**TRIM40 (E3 ubiquitin ligase TRIM40), Homo sapiens**

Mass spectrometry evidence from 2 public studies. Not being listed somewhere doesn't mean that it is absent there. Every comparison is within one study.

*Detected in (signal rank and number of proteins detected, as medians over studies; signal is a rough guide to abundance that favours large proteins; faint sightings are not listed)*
  blood platelets; no. 2300 of 4100 (1 study)

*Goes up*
  IFN-γ (24 h) vs no IFN-γ, both with negative control siRNA [human NCI-H1944 lung adenocarcinoma cells]: 2.8× (n=3)
  IFN-γ (48 h) vs no IFN-γ, both with negative control siRNA [human NCI-H1944 lung adenocarcinoma cells]: 2× (n=3)
  IFN-γ (24 h) vs no IFN-γ, both with PTP4A1 siRNA [human NCI-H1944 lung adenocarcinoma cells]: 1.7× (n=3)